# Arabidopsis thaliana At1g55280, Lipase/lipooxygenase, PLAT/LH2 family protein

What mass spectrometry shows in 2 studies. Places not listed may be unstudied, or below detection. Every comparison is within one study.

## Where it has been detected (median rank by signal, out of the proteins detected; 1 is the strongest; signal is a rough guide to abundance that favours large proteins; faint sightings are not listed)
* seed — no. 5200 of 7800 (1 study)

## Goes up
* seeds of Arabidopsis thaliana accession Cvi-0 vs seeds of Arabidopsis thaliana accession Col-0; Cvi-0 vs Col-0, imbibed seeds, polysomal fraction: 7.5× (n=3)

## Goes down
* seeds of Arabidopsis thaliana accession Col-0; imbibed (48 h) vs freshly harvested seeds, polysomal fraction: 5.7× (n=3)